## SPB 18:0;O2

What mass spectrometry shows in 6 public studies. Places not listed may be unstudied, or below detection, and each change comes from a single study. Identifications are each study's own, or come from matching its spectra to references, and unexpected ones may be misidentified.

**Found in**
- jejunum lumen (Homo sapiens) [1 study]
- blood (Homo sapiens) [1 study]
- white adipose tissue (Homo sapiens) [1 study]
- blood serum (Mus musculus) [1 study]
- blood serum (Mus musculus with Toxoplasma gondii) [1 study]
- inguinal adipose tissue (Mus musculus) [1 study]
- perigonadal adipose tissue (Mus musculus) [1 study]

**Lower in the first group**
- human MiaPaCa-2 pancreatic cancer cells; mFOLFIRINOX for 24 h vs vehicle: 2.1-fold (n=3)